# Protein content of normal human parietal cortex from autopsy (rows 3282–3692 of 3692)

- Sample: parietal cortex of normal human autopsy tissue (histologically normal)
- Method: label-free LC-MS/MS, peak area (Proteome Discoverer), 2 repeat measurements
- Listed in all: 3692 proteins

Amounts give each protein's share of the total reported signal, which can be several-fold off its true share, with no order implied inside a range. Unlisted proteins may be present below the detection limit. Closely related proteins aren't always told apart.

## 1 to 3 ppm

- AARS2
- AARSD1
- ABCB10
- ABCB8
- ABHD11
- ACBD3
- ACP2
- ACSF2
- ADCY5
- ADGRB2
- ADSL
- AFG1L
- AKTIP
- ALDH18A1
- ALKBH5
- APBB1
- ASPHD1
- ASPHD2
- ASPSCR1
- BABAM1
- BAG2
- BCAR1
- BCLAF1
- BLTP3B
- BMPR2
- BTBD17
- BTN3A3
- C9orf72
- CARM1
- CARTPT
- CCDC177
- CCDC47
- CCM2
- CD38
- CDC42EP1
- CDC73
- CDK5RAP3
- CENPVL3
- CFDP1
- CGNL1
- CHKB
- CHMP2A
- CIAO2B
- CLDND1
- CLEC2L
- CLPB
- CLSTN3
- CNDP1
- CNOT10
- CNOT2
- CNOT9
- CNTNAP5
- CPSF7
- CRBN
- CREG1
- CRELD1
- CSK
- CSNK1G1
- CSNK1G3
- CSTF2
- CSTF2T
- CTSA
- CYBB
- DAGLB
- DCTN5
- DDHD1
- DEK
- DENND5A
- DGKA
- DGKG
- DGKI
- DGKQ
- DGKZ
- DHX29
- DLGAP4
- DMWD
- DNAH6
- DNAJC7
- DNLZ
- DNPEP
- DNPH1
- DOCK1
- DOCK10
- DPP6
- DTYMK
- DUSP23
- ECHDC1
- EDC4
- EHD4
- EIF1
- EIF4E3
- ELMO2
- ELP1
- EMC2
- ENPP7
- EPG5
- EPM2A
- FAM120A
- FAM120C
- FAM131B
- FBXO22
- FER1L4
- FHIP2A
- FNBP1
- FRY
- FTO
- FXR2
- GCN1
- GET4
- GHDC
- GIGYF2
- GMDS
- GNPAT
- GPRC5B
- GRAMD2B
- GRM1
- GRSF1
- HDDC2
- HEBP2
- HECTD1
- HIKESHI
- HIP1
- HK3
- HSBP1
- HTRA1
- IBA57
- IDI1
- IFIT3
- ILKAP
- INPP4B
- IPO9
- ISCA2
- ISLR
- ISLR2
- ITGA2
- JAK3
- JAKMIP3
- KCNC2
- KCNC3
- KCNC4
- KCNH1
- KCTD1
- KCTD8
- KIAA1549
- KIAA1958
- KIF20B
- LACTB
- LMAN2
- LONP2
- LRRC4B
- LRRC8B
- LRRC8C
- MAGOH
- MAP3K5
- MARS2
- MCF2L
- MCRIP1
- MEMO1
- MESD
- MEST
- MGRN1
- MIEN1
- MLIP
- MRPL16
- MRPL49
- MRPS27
- MRPS9
- MTARC1
- MTM1
- MTMR12
- MTMR2
- MX1
- MX2
- MYO1E
- MYO1F
- MYO9A
- NAGA
- NARS2
- NCK2
- NDUFAF7
- NDUFAF8
- NENF
- NGEF
- NMNAT3
- NMT2
- NOP9
- NPDC1
- NUDT12
- NUDT2
- NUDT9
- NUMB
- NUP160
- NUP210
- NUP88
- OGFRL1
- OPTN
- OSBPL2
- P2RX2
- PAM
- PARP4
- PARS2
- PCP4L1
- PDE6D
- PEF1
- PIK3CA
- PITPNM3
- PLCB3
- PLXNC1
- PLXND1
- PMM1
- PNPLA8
- PPID
- PPIE
- PPIH
- PPP1R2
- PPP6R3
- PRKAG1
- PRMT8
- PSD
- PSMF1
- PTDSS1
- PTGR2
- PTPN13
- PTPRT
- PUDP
- RASGRF2
- RBBP9
- RCAN1
- RFTN2
- RILPL1
- RIT2
- RNF123
- RO60
- RPS24
- RPTOR
- RRAGC
- RRM2B
- RTL8C
- S1PR1
- SACS
- SAE1
- SAFB
- SAFB2
- SAMD4B
- SCFD2
- SEC13
- SELENOH
- SELENOO
- SEMA4C
- SERBP1
- SERINC1
- SERPINB1
- SERPINB8
- SERPINI2
- SF3A1
- SFXN4
- SGCD
- SH3PXD2A
- SH3PXD2B
- SKIC2
- SKIC3
- SLC16A1
- SLC20A2
- SLC25A36
- SLC35A4
- SLITRK1
- SMARCA1
- SMARCA2
- SMARCA4
- SMARCA5
- SMPD1
- SNX17
- SNX18
- SNX32
- SORBS3
- SPIRE1
- SRGAP2
- SRP72
- SSRP1
- STAT5B
- STAU1
- STK3
- STRADA
- STRBP
- STT3B
- STX16
- STX18
- STX8
- SUGP2
- SUN1
- SUPT16H
- TAOK3
- TBC1D1
- TECPR1
- TINAGL1
- TMEM121B
- TMEM163
- TMOD3
- TNFAIP8L3
- TP53RK
- TRAF2
- TRAPPC12
- TRIM21
- TRIM25
- TRIM32
- TRIM46
- TRMT11
- TTC1
- TTC39C
- TTC9
- TTC9B
- TTPAL
- TTYH2
- TUBGCP2
- U2AF1
- UAP1
- UAP1L1
- UBAP1
- UBTF
- ULK1
- UPF2
- USP24
- USP25
- USP54
- VGF
- VPS39
- VPS52
- WASF3
- WBP2
- WDR26
- WDR48
- WDR5
- ZFAND2B
- ZFYVE1
- ZMPSTE24
- ZRANB3

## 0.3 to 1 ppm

- ABCA12
- ABCB9
- ABLIM3
- ADAM11
- ATP5MJ
- ATP6V1G2
- ATXN2L
- BRINP1
- CALCOCO1
- CCDC51
- CDIPT
- CNST
- CPSF3
- DNAJC10
- DPY30
- ECSIT
- FAM114A1
- FAM171A1
- FGD4
- GARNL3
- GOLT1B
- HAX1
- HERC1
- ITGBL1
- LMOD3
- LMTK3
- LSM12
- MEAK7
- METTL13
- MICAL2
- MICU3
- MLKL
- MRPL15
- MRPL17
- MRPL28
- MTMR14
- NAT8L
- NCOA5
- NELFB
- NUDT16L1
- NUP133
- NUP188
- NUP35
- PALD1
- PCM1
- PDF
- PHAX
- PKN1
- PRKCH
- PYURF
- RBBP5
- RGPD5
- RIN1
- RP2
- RPRD1A
- SEC23IP
- SETD3
- SNF8
- SUMF2
- SYT12
- THOC3
- TRAPPC8
- TRIP12
- TRMT10C
- UBE4B
- UGGT2
- VWA8
- YLPM1

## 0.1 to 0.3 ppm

- APC
- DOP1B
- EGF
- MRTFA
- VPS35L
- VPS41
- ZC3H4